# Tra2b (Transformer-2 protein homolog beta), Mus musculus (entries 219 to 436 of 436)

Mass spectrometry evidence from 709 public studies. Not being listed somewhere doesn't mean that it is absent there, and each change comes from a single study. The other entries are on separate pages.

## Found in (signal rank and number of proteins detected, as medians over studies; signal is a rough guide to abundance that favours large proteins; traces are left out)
* peritoneal exudate cells | no. 1500 of 4700 (1 study)
* brain | no. 1700 of 5600 (37 studies, middle half 1400 to 2300)
* subcutaneous adipose tissue | no. 1800 of 6200 (2 studies, 1500 to 2000)
* brainstem | no. 1600 of 5000 (2 studies, 1000 to 2100)
* bone marrow | no. 1500 of 4400 (4 studies, 460 to 3100)
* gastric epithelial cells | no. 1500 of 4400 (1 study)
* kidney | no. 1600 of 5100 (20 studies, middle half 1400 to 1700)
* cortical projection neurons | no. 860 of 1400 (1 study)
* retinal progenitor cells | no. 1600 of 4700 (1 study)
* prostate | no. 1300 of 3100 (2 studies, 1200 to 1300)
* kidney cortex | no. 950 of 1700 (1 study)
* cerebral cortex | no. 1900 of 6300 (11 studies, middle half 1300 to 2000)
* spinal cord | no. 1400 of 3500 (3 studies, 1100 to 1900)
* skin | no. 1200 of 2700 (3 studies, 690 to 1300)
* spinal cord neural stem cells | no. 1800 of 5400 (1 study)
* forepaw | no. 1400 of 3500 (1 study)
* glomeruli | no. 2500 of 9700 (1 study)
* soleus muscle | no. 1700 of 4800 (5 studies, 840 to 2600)
* cultured hippocampal neurons | no. 1700 of 4400 (1 study)
* brown adipose tissue | no. 1700 of 4700 (7 studies, 1200 to 2600)
* lens | no. 1400 of 3100 (2 studies, 1300 to 1500)
* MH22a cells | no. 2000 of 6300 (1 study)
* olfactory bulb | no. 1800 of 5200 (2 studies)
* MIN6 cells | no. 1900 of 5600 (2 studies, 1400 to 2400)
* macrophages | no. 1900 of 5500 (2 studies, 1600 to 2100)
* hippocampal neurons | no. 2200 of 7300 (2 studies, 1500 to 2900)
* embryo | no. 1900 of 5400 (2 studies, 690 to 3100)
* 1-cell embryo | no. 1300 of 2500 (1 study)
* hippocampus | no. 1700 of 4400 (33 studies, middle half 1300 to 2200)
* RAW264.7 cells (Mus musculus with Streptococcus suis) | no. 1400 of 2800 (1 study)
* oocytes and preimplantation embryos | no. 1400 of 2600 (1 study)
* C2C12 cells | no. 2100 of 6100 (2 studies, 940 to 3200)
* superior mesenteric artery | no. 1300 of 2400 (1 study)
* circle of Willis | no. 1700 of 4000 (1 study)
* B16 cells | no. 2000 of 5600 (1 study)
* thalamus | no. 2500 of 8800 (1 study)
* muscle | no. 1600 of 3500 (2 studies, 1400 to 1800)
* kidney (Mus musculus with Mouse kidney parvovirus) | no. 1200 of 2100 (1 study)
* tibialis anterior muscle | no. 1500 of 3000 (1 study)
* submandibular gland | no. 1700 of 3900 (1 study)
* diaphragm | no. 2100 of 6100 (1 study)
* heart | no. 1700 of 3900 (20 studies, middle half 1500 to 2200)
* full-grown oocytes | no. 1600 of 3400 (1 study)
* E0771 cells | no. 2100 of 6000 (1 study)
* sciatic nerve | no. 2000 of 5500 (6 studies, 800 to 2900)
* liver sinusoidal endothelial cells | no. 2300 of 6500 (1 study)
* reprogrammed hepatocytes | no. 1700 of 3800 (1 study)
* peritoneal mast cells | no. 1900 of 4700 (1 study)
* mixed forebrain culture | no. 1600 of 3300 (1 study)
* hypothalamus | no. 2200 of 6200 (6 studies, 1300 to 3200)
* NSC-34 cells | no. 2300 of 6300 (1 study)
* skeletal muscle | no. 1800 of 4200 (6 studies, 130 to 2500)
* 2-cell embryo | no. 1400 of 2200 (1 study)
* MPC3 cells | no. 1400 of 2500 (1 study)
* glomerulus | no. 1900 of 4100 (4 studies, 1100 to 2500)
* kidney abscess (Mus musculus with Staphylococcus aureus) | no. 1400 of 2100 (1 study)
* 8-cell embryo | no. 1900 of 3900 (2 studies, 1600 to 2100)
* adipose tissue | no. 2400 of 6500 (1 study)
* colon epithelium (Mus musculus with Citrobacter rodentium) | no. 2400 of 6300 (1 study)
* aorta | no. 2000 of 4400 (3 studies, 1100 to 2600)
* MII oocytes | no. 2200 of 5200 (3 studies, 1500 to 3000)
* cortical astrocytes | no. 1900 of 3900 (2 studies, 580 to 3200)
* gastrocnemius muscle | no. 1900 of 3800 (4 studies, 1200 to 2700)
* striatum | no. 2200 of 5200 (8 studies, middle half 1700 to 2600)
* cortex | no. 1800 of 3400 (2 studies, 1400 to 2300)
* prefrontal cortex | no. 2400 of 5600 (4 studies, 1700 to 2900)
* Purkinje cells | no. 1600 of 2600 (1 study)
* abscess interface (Mus musculus with Staphylococcus aureus) | no. 1500 of 2200 (1 study)
* left ventricle | no. 2400 of 4900 (3 studies, 1800 to 2700)
* podocytes | no. 2500 of 5500 (2 studies, 850 to 4200)
* late 2-cell embryo | no. 2500 of 5200 (2 studies, 2400 to 2500)
* frontal cortex | no. 2500 of 5400 (2 studies, 2100 to 3000)
* Th17 cells | no. 2400 of 4600 (2 studies, 690 to 4100)
* late 1-cell embryo | no. 2500 of 5200 (2 studies, 2300 to 2800)
* sperm | no. 2400 of 4600 (2 studies, 1500 to 3300)
* B16-F10 cells | no. 3100 of 7400 (1 study)
* ventral tegmental area | no. 2100 of 3200 (1 study)
* right ventricle | no. 2700 of 5000 (2 studies, 2300 to 3200)
* subcutaneous white adipose tissue | no. 3000 of 6100 (3 studies, 1300 to 4000)
* cardiomyocytes | no. 3000 of 5800 (2 studies, 2100 to 3800)
* KP-1 cells | no. 2400 of 3600 (1 study)
* right atrium | no. 3000 of 5500 (2 studies, 2900 to 3100)
* quadriceps muscle | no. 2800 of 4700 (2 studies, 2700 to 2900)
* large intestine | no. 3500 of 7300 (1 study)
* left atrium | no. 3100 of 5300 (2 studies, 2700 to 3500)
* ML-1 cells | no. 3800 of 7000 (1 study)
* N9 microglia | no. 3700 of 6300 (1 study)
* gonadal adipose tissue | no. 4200 of 6400 (1 study)
* embryo head | no. 4600 of 7400 (1 study)
* hepatoma cells | no. 5600 of 8600 (1 study)

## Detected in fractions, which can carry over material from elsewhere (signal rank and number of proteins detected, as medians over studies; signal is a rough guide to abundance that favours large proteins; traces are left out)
* liver, nucleus | no. 61 of 2800 (1 study)
* brain, nucleus | no. 85 of 3100 (1 study)
* pluripotent stem cells, chromatin | no. 130 of 5600 (1 study)
* pachytene/diplotene/diakinesis spermatocytes, chromatin | no. 110 of 2000 (1 study)
* brain, RNA-bound proteins (XRNAX) | no. 66 of 670 (1 study)
* embryonic stem cells, chromatin | no. 180 of 3500 (5 studies, 49 to 600)
* early differentiated embryonic stem cells, chromatin | no. 210 of 4200 (1 study)
* embryonic fibroblasts, chromatin gradient fraction 5 | no. 80 of 570 (1 study)
* kidney, nuclear extract | no. 310 of 7200 (1 study)
* forebrain excitatory neurons, nucleus | no. 170 of 2100 (1 study)
* leptotene/zygotene spermatocytes, chromatin | no. 170 of 1700 (1 study)
* liver, nuclear extract | no. 340 of 6500 (1 study)
* bone marrow, membranes | no. 400 of 8500 (1 study)
* embryonic fibroblasts, chromatin gradient fraction 4 | no. 190 of 1900 (1 study)
* epiblast stem cells, chromatin | no. 290 of 4000 (1 study)
* MIN6 cells, extracellular vesicles | no. 180 of 1100 (1 study)
* brain microvessels, microvascular fragments | no. 530 of 9100 (1 study)
* embryonic fibroblasts, chromatin gradient fraction 3 | no. 180 of 990 (1 study)
* Neuro-2a cells, insoluble fraction | no. 160 of 800 (1 study)
* iKras PDAC cells, RNA-bound proteins (OOPS interface) | no. 290 of 2200 (1 study)
* embryonic fibroblasts, chromatin gradient fraction 2 | no. 280 of 1900 (1 study)
* stem cells, chromatin | no. 430 of 4300 (1 study)
* lung, nuclear extract | no. 570 of 7400 (1 study)
* embryonic stem cells, nuclear extract | no. 390 of 3200 (2 studies, 340 to 440)
* embryonic stem cells, mitotic chromosomes | no. 410 of 3100 (1 study)
* bone marrow-derived dendritic cells, phagosomes | no. 350 of 2300 (1 study)
* retina outer nuclear layer, outer nuclear layer | no. 420 of 3200 (1 study)
* bone marrow, cytoplasm | no. 640 of 7300 (1 study)
* Engelbreth-Holm-Swarm sarcoma, extracellular matrix | no. 320 of 1600 (1 study)
* embryonic stem cells, nucleus | no. 500 of 4200 (3 studies, 320 to 660)
* mesothelial cells, membranes | no. 630 of 6000 (1 study)
* liver, pericentric heterochromatin | no. 390 of 2100 (1 study)
* small intestinal epithelial cells, membranes | no. 700 of 6400 (1 study)
* cortical neuron soma, soma | no. 720 of 5800 (1 study)
* T-cell blasts, exosomes | no. 540 of 3100 (1 study)
* bone marrow neutrophils, neutrophil extracellular traps | no. 660 of 4600 (1 study)
* J774 macrophages, light membranes | no. 670 of 3100 (1 study)
* spinal cord, insoluble fraction | no. 750 of 3800 (1 study)
* hepatic stellate cells, membranes | no. 760 of 3900 (1 study)
* cancer-associated fibroblasts, culture medium | no. 820 of 3400 (1 study)
* bone marrow neutrophils, neutrophil extracellular traps (Mus musculus with SFTS virus) | no. 930 of 4200 (1 study)
* retina, membranes | no. 990 of 4200 (1 study)
* cerebral cortex, cytosol | no. 1500 of 8200 (1 study)
* hippocampus, cytosol | no. 1700 of 7800 (1 study)
* cerebral cortex, synaptoneurosomes | no. 1800 of 8600 (1 study)

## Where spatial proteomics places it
* nucleus | RAW264.7 cells
* nucleus, non-chromatin | E14TG2a cells

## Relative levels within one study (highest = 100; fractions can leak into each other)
* intestinal crypt (Paneth cell-enriched) 100, intestinal smooth muscle 27, intestinal villus 25
* blastocyst 100, morula 62, 8-cell embryo 48, MII oocytes 45, down to late 2-cell embryo 34
* liver nucleus 100, brain nucleus 86, liver pericentric heterochromatin 15, brain pericentric heterochromatin 2
* microglia 100, cultured microglia 18, BV-2 cells 18
* fractions of neural stem cells: nucleus 100, cytosol 30, whole 24
* cerebellum 100, olfactory bulb 60, frontal cortex 46, tectum 43, down to striatum 37
* rod photoreceptors 100, cone photoreceptors 36, retina 9

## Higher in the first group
* blastocyst vs full-grown oocyte, in blastocysts from C57BL/6J female x PWK/PhJ male mice, cultured in vitro from 8-cell embryos vs full-grown oocytes of C57BL/6J female mice: 3.3-fold (n=2)
* neonatal vs normal-hearing adult, in cochleae of male BALB/c mice vs cochleae of adult male BALB/c mice: quantified only in Neonate (n=3)
* DSS colitis day 80 vs healthy, in decellularized extracellular matrix of colon from mice: 2.2-fold (n=5)
* unilateral ureteral obstruction vs sham operation, in kidney of adult mice: 2.8-fold (n=5)
* osmotic stress (sucrose 450 mosm/L, 24 h) vs control medium, both mock transfected, in mouse embryonic fibroblast (MEF) cells: 1.6-fold (n=5)
* 24 h 2D culture of primary hepatocytes vs whole liver, in primary hepatocytes isolated from liver of adult male C57BL/6NTac mice and 2D-cultured vs liver of adult male C57BL/6NTac mice: 2.3-fold (n=8)
* Pkp2 conditional knockout vs control, in right ventricle of mice: 1.4-fold (n=5)

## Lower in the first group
* LPS + IL-4 stimulation vs naive, in primary B cells from mouse lymph nodes, activated in culture: 1.9-fold (n=3)
* activated vs naive, in primary B cells from mouse lymph nodes: 1.6-fold (n=3)
* LPS and IL-4 (24 h) vs naive, in CD19+ B cells sorted from lymph nodes of adult C57BL/6 mice: 1.6-fold (n=3)
* anti-CD40 + IL-4 (40 h) vs naive, in B cells purified from lymph nodes of adult C57BL/6 mice: 2.3-fold (n=3)
* anti-IgM (40 h) vs naive, in B cells purified from lymph nodes of adult C57BL/6 mice: 1.6-fold (n=3)
* anti-IgM + anti-CD40 (40 h) vs naive, in B cells purified from lymph nodes of adult C57BL/6 mice: 1.6-fold (n=3)
* anti-IgM + anti-CD40 + IL-4 (40 h) vs naive, in B cells purified from lymph nodes of adult C57BL/6 mice: 1.9-fold (n=3)
* anti-IgM + IL-4 (40 h) vs naive, in B cells purified from lymph nodes of adult C57BL/6 mice: 2.3-fold (n=3)
* Ctu1 knockout vs control, both with 50 nM rapamycin, in mouse EPP2 pancreatic cancer cells with doxycycline-induced Cas9: 1.5-fold (n=5)
* Elp3 knockout vs control, both with 50 nM rapamycin, in mouse EPP2 pancreatic cancer cells with doxycycline-induced Cas9: 1.7-fold (n=5)
* 50 nM rapamycin (40 h) vs DMSO in Ctu1 knockout cells, in mouse EPP2 pancreatic cancer cells with doxycycline-induced Cas9: 1.7-fold (n=5)
* Lrrc58 siRNA B vs scramble siRNA, in primary hepatocytes isolated from mouse liver, cultured: 1.4-fold (n=5)
* differentiated enterocyte-like state (Wnt inhibition with IWP-2) vs crypt-like state (Wnt stimulation with CHIR99021), in mini-gut organoids grown from mouse Lgr5+ intestinal stem cells in Matrigel: 1.5-fold (n=3)
* differentiated (Wnt inhibition, IWP-2) vs crypt-like (Wnt stimulation, CHIR99021), in mini-gut organoids grown in Matrigel from mouse Lgr5+ intestinal stem cells: 1.5-fold (n=3)
* 4 weeks vs 1 week of age, in kidney of C57BL/6J mice: 1.7-fold (n=10)
* high-fat diet vs regular chow diet, 6 months, in liver of Ldlr-deficient mice: 7.6-fold (n=6)
* RNF185 shRNA knockdown vs empty pLKO vector control, in mouse prostate cancer MPC3 cells: 1.7-fold (n=3)
* postnatal day 5 vs day 2, in oocytes isolated from mouse ovaries: 1.6-fold (n=6)
* postnatal day 15 vs day 10, in oocytes isolated from mouse ovaries: 1.7-fold (n=6)
* beta-cell Vps41 knockout vs floxed control, in pancreatic islets of female mice: 1.7-fold (n=3)
* activated (CD11a-positive) vs control (CD11a-negative) CD4+ T cells, in P2rx7 knockout mice, in flow-sorted splenic CD4+ T cells from Plasmodium chabaudi-infected mice at day 6 of infection: 1.5-fold (n=3)
* cold (5 °C) vs thermoneutral (30 °C), 3 weeks, in subcutaneous white adipose tissue of male C57BL/6J mice: 1.5-fold (n=5)

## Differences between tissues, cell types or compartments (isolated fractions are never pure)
* pericentric heterochromatin vs whole nuclei, brain, in Mus musculus brain: 44-fold lower (n=3)
* brain capillary fraction vs whole brain lysate, in Mus musculus: 2.4-fold higher (n=4)
* isolated brain endothelial cells vs full brain tissue, in Mus musculus: 3.9-fold higher (n=4)
* cerebellum vs hippocampus, males, in Mus musculus synaptic membranes: 3.9-fold higher (n=4)
* cerebellum vs frontal cortex, in Mus musculus: 2.1-fold higher (n=8)
* dentate gyrus granule cells vs CA pyramidal cells, in Mus musculus: 1.8-fold higher (n=2)
* crypt region (Paneth cell-enriched) vs villi, in laser-capture microdissected regions of mouse small intestine: 3.9-fold higher (n=3)
* crypt region (Paneth cell-enriched) vs smooth muscle, in laser-capture microdissected regions of mouse small intestine: 3.9-fold higher (n=3)
* pericentric heterochromatin vs whole nuclei, liver, in Mus musculus liver: 5-fold lower (n=3)
* lung vs liver, ZT7, in Mus musculus nuclear extract: 1.7-fold lower (n=3)
* nucleus vs whole cell input, in mouse neural stem cells: 4.1-fold higher (n=4)
* nucleus vs cytosol, in mouse neural stem cells: 3.4-fold higher (n=4)
* outer nuclear layer vs photoreceptor segments, in control mice, in Mus musculus: 7.1-fold higher (n=6)
* right atrium vs right ventricle, in heart tissue of mice: 1.6-fold higher (n=3)
* TIS vs parental cell lysate, in Mus musculus T-cell blasts: 3.6-fold lower (n=3)
* exosomes vs parental cell lysate, in Mus musculus T-cell blasts: 1.9-fold higher (n=3)
* exosomes vs parental cell lysate, in Mus musculus T-cell blasts: 1.8-fold lower (n=3)
* thymus vs spleen, in Mus musculus: 2.4-fold lower (n=3)

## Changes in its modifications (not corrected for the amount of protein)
* S16 phosphorylation (P62996): Fgfr2 lacking exon 18 overexpression vs GFP, in mouse NMuMG mammary epithelial cells stably expressing the indicated construct: 1.6-fold lower (n=4)
* S2 phosphorylation (P62996): HBSS starvation (1 h) vs fed DMEM, in ULK1-re-expressing cells, in ULK1/ULK2 double knockout mouse embryonic fibroblasts: 1.7-fold lower (n=5)
* S22 phosphorylation (P62996): TrkC D240A;D242A knock-in vs wild type, in cortex of 4-6 week-old mice: 2.3-fold lower (n=4)
* S264 and/or S266 phosphorylation (P62996): pilocarpine-induced status epilepticus vs mock treatment, 4 h, both given diazepam, in hippocampus of adult male C57BL/6N mice: 4.2-fold lower (n=4)
* S276+S278 phosphorylation (P62996): TrkC D240A;D242A knock-in vs wild type, in cortex of 4-6 week-old mice: 1.4-fold lower (n=4)
* S29 phosphorylation (P62996): pilocarpine-induced status epilepticus vs mock treatment, both 24 h after, diazepam given to both, in hippocampus of adult male C57BL/6N mice: 1.3-fold lower (n=4)
* S37 phosphorylation (P62996): TrkC D240A;D242A knock-in vs wild type, in cortex of 4-6 week-old mice: 1.5-fold lower (n=4)
* S46 phosphorylation (P62996): TrkC D240A;D242A knock-in vs wild type, in cortex of 4-6 week-old mice: 2-fold lower (n=4)
* S73 and/or S75 and/or S77 phosphorylation (P62996): dexamethasone vs untreated, both insulin-stimulated, in mouse 3T3-L1 adipocytes differentiated in culture: 2.1-fold higher (n=4)
* S73 and/or S75 and/or S77 phosphorylation (P62996): TNF vs untreated, both unstimulated, in mouse 3T3-L1 adipocytes differentiated in culture: 2.6-fold higher (n=4)
* S87 phosphorylation (P62996): 32 °C vs 37 °C, both in 350 mOsm/l medium, in quiescent primary lung fibroblasts from mice, grown to confluence in culture: 2.1-fold lower (n=2)
* S95 phosphorylation (P62996): Ybx1 shRNA knockdown vs non-targeting shRNA, in mouse Ba/F3 pro-B cells expressing JAK2 V617F: 7-fold lower (n=4)
* S95 and/or S97 and/or S99 phosphorylation (P62996): ErbB2 knock-in vs wild type, in hearts of 15-week-old male FVB mice: 11-fold lower (n=5)
* S95+S99 phosphorylation (P62996): TrkC D240A;D242A knock-in vs wild type, in cortex of 4-6 week-old mice: 1.3-fold lower (n=4)
* S97+S99 phosphorylation (P62996): TrkC D240A;D242A knock-in vs wild type, in cortex of 4-6 week-old mice: 1.5-fold lower (n=4)
* S99 phosphorylation (P62996): Ybx1 shRNA knockdown vs non-targeting shRNA, in mouse Ba/F3 pro-B cells expressing JAK2 V617F: 6.6-fold lower (n=4)
* S99 phosphorylation (UID114028): 1 Gy X-rays vs unirradiated, 5 min after irradiation, in mouse IB10 embryonic stem cells: 1.6-fold lower (n=6)
* S99 phosphorylation (P62996): BVD-523 vs no inhibitor, Erk1 R84S, day 3, in mouse NIH3T3 cell clones stably expressing human Erk1: 12-fold higher (n=3)
* T201 phosphorylation (P62996): dexamethasone vs untreated, both insulin-stimulated, in mouse 3T3-L1 adipocytes differentiated in culture: 1.7-fold higher (n=4)
* T201 phosphorylation (P62996): dexamethasone vs untreated, both unstimulated, in mouse 3T3-L1 adipocytes differentiated in culture: 1.5-fold higher (n=4)
* T201 phosphorylation (P62996): JAK2 V617F vs wild-type JAK2, both untreated, in mouse Ba/F3 pro-B cells expressing JAK2: 4.4-fold lower (n=4)
* T201 phosphorylation (P62996): P301S (PS19) tauopathy model vs wild type, in brain (anterior left hemisphere) of mice: 1.8-fold lower (n=4)
* T201 phosphorylation (P62996): TrkC D240A;D242A knock-in vs wild type, in cortex of 4-6 week-old mice: 1.4-fold lower (n=4)
* T33 phosphorylation (P62996): TrkC D240A;D242A knock-in vs wild type, in cortex of 4-6 week-old mice: 3.9-fold lower (n=4)
* T33 phosphorylation (P62996): pilocarpine-induced status epilepticus vs mock treatment, both 24 h after, diazepam given to both, in hippocampus of adult male C57BL/6N mice: 1.3-fold lower (n=4)
* T33+S37 phosphorylation (P62996): TrkC D240A;D242A knock-in vs wild type, in cortex of 4-6 week-old mice: 2.3-fold lower (n=4)
* Y207 phosphorylation (P62996): dexamethasone vs untreated, both insulin-stimulated, in mouse 3T3-L1 adipocytes differentiated in culture: 1.8-fold higher (n=4)